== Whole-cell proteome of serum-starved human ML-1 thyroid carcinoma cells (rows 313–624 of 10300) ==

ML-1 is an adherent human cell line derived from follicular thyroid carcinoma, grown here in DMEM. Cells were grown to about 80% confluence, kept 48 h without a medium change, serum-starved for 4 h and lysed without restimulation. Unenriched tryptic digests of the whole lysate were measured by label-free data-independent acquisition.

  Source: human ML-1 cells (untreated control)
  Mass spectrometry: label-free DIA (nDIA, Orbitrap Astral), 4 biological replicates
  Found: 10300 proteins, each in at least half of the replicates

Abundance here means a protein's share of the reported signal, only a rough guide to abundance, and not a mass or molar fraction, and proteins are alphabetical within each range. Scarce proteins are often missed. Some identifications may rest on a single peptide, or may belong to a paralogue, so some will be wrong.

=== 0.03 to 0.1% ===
ABRACL (Costars family protein ABRACL); ACADM (Medium-chain specific acyl-CoA dehydrogenase, mitochondrial); ACAT1 (Acetyl-CoA acetyltransferase, mitochondrial); ACO2 (Aconitate hydratase, mitochondrial); ACOT7 (Cytosolic acyl coenzyme A thioester hydrolase); ACP1 (Low molecular weight phosphotyrosine protein phosphatase); ACTR2 (Actin-related protein 2); ACTR3 (Actin-related protein 3); AK1 (Adenylate kinase isoenzyme 1); ALDH18A1 (Delta-1-pyrroline-5-carboxylate synthase); ANP32B (Acidic leucine-rich nuclear phosphoprotein 32 family member B); APMAP (Adipocyte plasma membrane-associated protein); ARF6 (ADP-ribosylation factor 6); ARL3 (ADP-ribosylation factor-like protein 3); ARL8B (ADP-ribosylation factor-like protein 8B).
ARPC1B (Actin-related protein 2/3 complex subunit 1B); ATAD3A (ATPase family AAA domain-containing protein 3A); ATIC (Bifunctional purine biosynthesis protein ATIC); ATP1A1 (Sodium/potassium-transporting ATPase subunit alpha-1); ATP1A2 (Sodium/potassium-transporting ATPase subunit alpha-2); ATP5MF (ATP synthase F(0) complex subunit f, mitochondrial); ATP5MG (ATP synthase F(0) complex subunit g, mitochondrial); ATP5PB (ATP synthase peripheral stalk subunit b, mitochondrial); BANF1 (Barrier-to-autointegration factor); BASP1 (Brain acid soluble protein 1); BLVRA (Biliverdin reductase A); BLVRB (Flavin reductase (NADPH)); C1QBP (Complement component 1 Q subcomponent-binding protein, mitochondrial); CACYBP (Calcyclin-binding protein); CAND1 (Cullin-associated NEDD8-dissociated protein 1).
CAPN1 (Calpain-1 catalytic subunit); CAPNS2 (Calpain small subunit 2); CAPRIN1 (Caprin-1); CAPZA2 (F-actin-capping protein subunit alpha-2); CAVIN1 (Caveolae-associated protein 1); CBX3 (Chromobox protein homolog 3); CCT4 (T-complex protein 1 subunit delta); CCT5 (T-complex protein 1 subunit epsilon); CCT8 (T-complex protein 1 subunit theta); CDC42 (Cell division control protein 42 homolog); CFL2 (Cofilin-2); CKAP4 (Cytoskeleton-associated protein 4); CLIC4 (Chloride intracellular channel protein 4); CLTA (Clathrin light chain A); CMPK1 (UMP-CMP kinase).
CNDP2 (Cytosolic non-specific dipeptidase); COPA (Coatomer subunit alpha); CORO1C (Coronin-1C); COTL1 (Coactosin-like protein); COX4I1 (Cytochrome c oxidase subunit 4 isoform 1, mitochondrial); COX5A (Cytochrome c oxidase subunit 5A, mitochondrial); COX7A2 (Cytochrome c oxidase subunit 7A2, mitochondrial); CPNE1 (Copine-1); CRABP2 (Cellular retinoic acid-binding protein 2); CRIP1 (Cysteine-rich protein 1); CRYZ (Quinone oxidoreductase); CSE1L (Exportin-2); CSRP1 (Cysteine and glycine-rich protein 1); CYRIB (CYFIP-related Rac1 interactor B); DARS1 (Aspartate--tRNA ligase, cytoplasmic).
DBN1 (Drebrin); DDT (D-dopachrome decarboxylase); DDX17 (Probable ATP-dependent RNA helicase DDX17); DDX39B (Spliceosome RNA helicase DDX39B); DDX3Y (ATP-dependent RNA helicase DDX3Y); DLD (Dihydrolipoyl dehydrogenase, mitochondrial); DPYSL3 (Dihydropyrimidinase-related protein 3); DUT (Deoxyuridine 5'-triphosphate nucleotidohydrolase, mitochondrial); DYNC1H1 (Cytoplasmic dynein 1 heavy chain 1); ECHS1 (Enoyl-CoA hydratase, mitochondrial); ECI1 (Enoyl-CoA delta isomerase 1, mitochondrial); EEF1A2 (Elongation factor 1-alpha 2); EFHD2 (EF-hand domain-containing protein D2); EFTUD2 (116 kDa U5 small nuclear ribonucleoprotein component); EIF3B (Eukaryotic translation initiation factor 3 subunit B).
EIF3C (Eukaryotic translation initiation factor 3 subunit C); EIF3G (Eukaryotic translation initiation factor 3 subunit G); EIF4G1 (Eukaryotic translation initiation factor 4 gamma 1); EIF4H (Eukaryotic translation initiation factor 4H); EIF6 (Eukaryotic translation initiation factor 6); ELAVL1 (ELAV-like protein 1); ELAVL4 (ELAV-like protein 4); ELOB (Elongin-B); EPHX1 (Epoxide hydrolase 1); ERH (Enhancer of rudimentary homolog); ERP44 (Endoplasmic reticulum resident protein 44); ESYT1 (Extended synaptotagmin-1); ETF1 (Eukaryotic peptide chain release factor subunit 1); ETFA (Electron transfer flavoprotein subunit alpha, mitochondrial); ETFB (Electron transfer flavoprotein subunit beta).
EWSR1 (RNA-binding protein EWS); EZR (Ezrin); FABP5 (Fatty acid-binding protein 5); FASN (Fatty acid synthase); FH (Fumarate hydratase, mitochondrial); FKBP10 (Peptidyl-prolyl cis-trans isomerase FKBP10); FKBP1A (Peptidyl-prolyl cis-trans isomerase FKBP1A); FKBP4 (Peptidyl-prolyl cis-trans isomerase FKBP4); FUBP1 (Far upstream element-binding protein 1); FUS (RNA-binding protein FUS); G3BP1 (Ras GTPase-activating protein-binding protein 1); GARS1 (Glycine--tRNA ligase); GLO1 (Lactoylglutathione lyase); GLRX3 (Glutaredoxin-3); GLUD1 (Glutamate dehydrogenase 1, mitochondrial).
GSR (Glutathione reductase, mitochondrial); H1-2 (Histone H1.2); H3-7 (Histone H3-7); HADH (Hydroxyacyl-coenzyme A dehydrogenase, mitochondrial); HADHA (Trifunctional enzyme subunit alpha, mitochondrial); HARS1 (Histidine--tRNA ligase, cytoplasmic); HDAC1 (Histone deacetylase 1); HDGF (Hepatoma-derived growth factor); HIC2 (Hypermethylated in cancer 2 protein); HLA-A (HLA class I histocompatibility antigen, A alpha chain); HMGB2 (High mobility group protein B2); HNRNPA0 (Heterogeneous nuclear ribonucleoprotein A0); HNRNPAB (Heterogeneous nuclear ribonucleoprotein A/B); HNRNPF (Heterogeneous nuclear ribonucleoprotein F); HNRNPL (Heterogeneous nuclear ribonucleoprotein L).
HNRNPR (Heterogeneous nuclear ribonucleoprotein R); HSD17B10 (3-hydroxyacyl-CoA dehydrogenase type-2); HSD17B4 (Peroxisomal multifunctional enzyme type 2); HSPA4 (Heat shock 70 kDa protein 4); HSPH1 (Heat shock protein 105 kDa); HYOU1 (Hypoxia up-regulated protein 1); IARS1 (Isoleucine--tRNA ligase, cytoplasmic); IDH1 (Isocitrate dehydrogenase [NADP] cytoplasmic); IDH2 (Isocitrate dehydrogenase [NADP], mitochondrial); ILF3 (Interleukin enhancer-binding factor 3); IPO7 (Importin-7); IQGAP1 (Ras GTPase-activating-like protein IQGAP1); ISG15 (Ubiquitin-like protein ISG15); ITGB1 (Integrin beta-1); KHDRBS1 (KH domain-containing, RNA-binding, signal transduction-associated protein 1).
KHSRP (Far upstream element-binding protein 2); KRT7 (Keratin, type II cytoskeletal 7); LAMP1 (Lysosome-associated membrane glycoprotein 1); LAMP2 (Lysosome-associated membrane glycoprotein 2); LAP3 (Cytosol aminopeptidase); LMAN2 (Vesicular integral-membrane protein VIP36); LMNB1 (Lamin-B1); LRPPRC (Leucine-rich PPR motif-containing protein, mitochondrial); LTA4H (Leukotriene A-4 hydrolase); MAGOHB (Protein mago nashi homolog 2); MAP4 (Microtubule-associated protein 4); MARCKS (Myristoylated alanine-rich C-kinase substrate); MAT2A (S-adenosylmethionine synthase isoform type-2); MATR3 (Matrin-3); MTHFD1 (C-1-tetrahydrofolate synthase, cytoplasmic).
MTPN (Myotrophin); MX1 (Interferon-induced GTP-binding protein Mx1); MYH14 (Myosin-14); MYOF (Myoferlin); NAP1L1 (Nucleosome assembly protein 1-like 1); NASP (Nuclear autoantigenic sperm protein); NEDD8 (Ubiquitin-like protein NEDD8); NONO (Non-POU domain-containing octamer-binding protein); NPEPPS (Puromycin-sensitive aminopeptidase); NUTF2 (Nuclear transport factor 2); OAT (Ornithine aminotransferase, mitochondrial); OLA1 (Obg-like ATPase 1); OTUB1 (Ubiquitin thioesterase OTUB1); PA2G4 (Proliferation-associated protein 2G4); PABPC4 (Polyadenylate-binding protein 4).
PABPN1 (Polyadenylate-binding protein 2); PAFAH1B2 (Platelet-activating factor acetylhydrolase IB subunit alpha2); PDLIM1 (PDZ and LIM domain protein 1); PEPD (Xaa-Pro dipeptidase); PFDN2 (Prefoldin subunit 2); PFKP (ATP-dependent 6-phosphofructokinase, platelet type); PFN2 (Profilin-2); PGRMC2 (Membrane-associated progesterone receptor component 2); PLEC (Plectin); PLOD2 (Procollagen-lysine,2-oxoglutarate 5-dioxygenase 2); PNP (Purine nucleoside phosphorylase); PPP1CA (Serine/threonine-protein phosphatase PP1-alpha catalytic subunit); PPP2R1A (Serine/threonine-protein phosphatase 2A 65 kDa regulatory subunit A alpha isoform); PRKCSH (Glucosidase 2 subunit beta); PRMT5 (Protein arginine N-methyltransferase 5).
PSMA3 (Proteasome subunit alpha type-3); PSMA4 (Proteasome subunit alpha type-4); PSMA5 (Proteasome subunit alpha type-5); PSMA6 (Proteasome subunit alpha type-6); PSMA8 (Proteasome subunit alpha-type 8); PSMB1 (Proteasome subunit beta type-1); PSMB2 (Proteasome subunit beta type-2); PSMB6 (Proteasome subunit beta type-6); PSMC1 (26S proteasome regulatory subunit 4); PSMC5 (26S proteasome regulatory subunit 8); PSMD4 (26S proteasome non-ATPase regulatory subunit 4); PSME2 (Proteasome activator complex subunit 2); PTGES3 (Prostaglandin E synthase 3); RAB11B (Ras-related protein Rab-11B); RAB2A (Ras-related protein Rab-2A).
RAB5A (Ras-related protein Rab-5A); RAB7A (Ras-related protein Rab-7a); RANBP1 (Ran-specific GTPase-activating protein); RAP1B (Ras-related protein Rap-1b); RARS1 (Arginine--tRNA ligase, cytoplasmic); RBMX (RNA-binding motif protein, X chromosome); RCN1 (Reticulocalbin-1); RHOA (Transforming protein RhoA); RNH1 (Ribonuclease inhibitor); RNPEP (Aminopeptidase B); RPL10 (Large ribosomal subunit protein uL16); RPL11 (Large ribosomal subunit protein uL5); RPL18A (Large ribosomal subunit protein eL20); RPL27 (Large ribosomal subunit protein eL27); RPL28 (Large ribosomal subunit protein eL28).
RPL29 (Large ribosomal subunit protein eL29); RPL30 (Large ribosomal subunit protein eL30); RPL35A (Large ribosomal subunit protein eL33); RPL36 (Large ribosomal subunit protein eL36); RPL39/RPL39P5 (Large ribosomal subunit protein eL39); RPL8 (Large ribosomal subunit protein uL2); RPLP1 (Large ribosomal subunit protein P1); RPN2 (Dolichyl-diphosphooligosaccharide--protein glycosyltransferase subunit 2); RPS10P5 (Putative ribosomal protein eS10-like); RPS11 (Small ribosomal subunit protein uS17); RPS15A (Small ribosomal subunit protein uS8); RPS17 (Small ribosomal subunit protein eS17); RPS21 (Small ribosomal subunit protein eS21); RPS24 (Small ribosomal subunit protein eS24); RPS26 (Small ribosomal subunit protein eS26).
RPS28 (Small ribosomal subunit protein eS28); RPS5 (Small ribosomal subunit protein uS7); RSL1D1 (Ribosomal L1 domain-containing protein 1); RUVBL1 (RuvB-like 1); S100A2 (Protein S100-A2); SAR1A (Small COPII coat GTPase SAR1A); SARS1 (Serine--tRNA ligase, cytoplasmic); SEC22B (Vesicle-trafficking protein SEC22b); SEC31A (Protein transport protein Sec31A); SEPTIN11 (Septin-11); SEPTIN2 (Septin-2); SEPTIN7 (Septin-7); SEPTIN9 (Septin-9); SERBP1 (SERPINE1 mRNA-binding protein 1); SF3B3 (Splicing factor 3B subunit 3).
SFXN1 (Sideroflexin-1); SGSM2 (Small G protein signaling modulator 2); SH3BGRL3 (SH3 domain-binding glutamic acid-rich-like protein 3); SHMT2 (Serine hydroxymethyltransferase, mitochondrial); SLC3A2 (Amino acid transporter heavy chain SLC3A2); SLIRP (SRA stem-loop-interacting RNA-binding protein, mitochondrial); SNRPA (U1 small nuclear ribonucleoprotein A); SNRPA1 (U2 small nuclear ribonucleoprotein A'); SNRPD2 (Small nuclear ribonucleoprotein Sm D2); SNRPN (Small nuclear ribonucleoprotein-associated protein N); SNU13 (NHP2-like protein 1); SPTAN1 (Spectrin alpha chain, non-erythrocytic 1); SPTBN2 (Spectrin beta chain, non-erythrocytic 2); SRI (Sorcin); SRP14 (Signal recognition particle 14 kDa protein).
SRSF1 (Serine/arginine-rich splicing factor 1); SRSF4 (Serine/arginine-rich splicing factor 4); SRSF7 (Serine/arginine-rich splicing factor 7); SSR4 (Translocon-associated protein subunit delta); SSRP1 (FACT complex subunit SSRP1); STAT1 (Signal transducer and activator of transcription 1-alpha/beta); STIP1 (Stress-induced-phosphoprotein 1); STRAP (Serine-threonine kinase receptor-associated protein); SUMO2 (Small ubiquitin-related modifier 2); SYNCRIP (Heterogeneous nuclear ribonucleoprotein Q); TAGLN3 (Transgelin-3); TARDBP (TAR DNA-binding protein 43); TCP1 (T-complex protein 1 subunit alpha); TFRC (Transferrin receptor protein 1); TGM2 (Protein-glutamine gamma-glutamyltransferase 2).
TLN1 (Talin-1); TMED9 (Transmembrane emp24 domain-containing protein 9); TMSB4X (Thymosin beta-4); TNPO1 (Transportin-1); TOMM40 (Mitochondrial import receptor subunit TOM40 homolog); TOP1MT (DNA topoisomerase I, mitochondrial); TPM1 (Tropomyosin alpha-1 chain); TRIM28 (Transcription intermediary factor 1-beta); TUBA1C (Tubulin alpha-1C chain); TUBA4A (Tubulin alpha-4A chain); TUBB4A (Tubulin beta-4A chain); TXNRD1 (Thioredoxin reductase 1, cytoplasmic); U2AF2 (Splicing factor U2AF 65 kDa subunit); UBE2D3 (Ubiquitin-conjugating enzyme E2 D3); UBE2K (Ubiquitin-conjugating enzyme E2 K).
UBE2L3 (Ubiquitin-conjugating enzyme E2 L3); UGDH (UDP-glucose 6-dehydrogenase); UGP2 (UTP--glucose-1-phosphate uridylyltransferase); UQCRC2 (Cytochrome b-c1 complex subunit 2, mitochondrial); USP14 (Ubiquitin carboxyl-terminal hydrolase 14); USP5 (Ubiquitin carboxyl-terminal hydrolase 5); VPS35 (Vacuolar protein sorting-associated protein 35); YARS1 (Tyrosine--tRNA ligase, cytoplasmic); YBX1 (Y-box-binding protein 1); ZYX (Zyxin).

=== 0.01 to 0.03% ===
CALD1 (Caldesmon); CCT7 (T-complex protein 1 subunit eta); CNN2 (Calponin-2); CTTN (Src substrate cortactin); DDX1 (ATP-dependent RNA helicase DDX1); EIF3A (Eukaryotic translation initiation factor 3 subunit A); EIF3F (Eukaryotic translation initiation factor 3 subunit F); ESD (S-formylglutathione hydrolase).
HPRT1 (Hypoxanthine-guanine phosphoribosyltransferase); LSM3 (U6 snRNA-associated Sm-like protein LSm3); LYPLA1 (Acyl-protein thioesterase 1); NANS (N-acetylneuraminate-9-phosphate synthase); PPP2CA (Serine/threonine-protein phosphatase 2A catalytic subunit alpha isoform); PSMA7 (Proteasome subunit alpha type-7); PYGB (Glycogen phosphorylase, brain form); SRSF6 (Serine/arginine-rich splicing factor 6).
TXNDC12 (Thioredoxin domain-containing protein 12).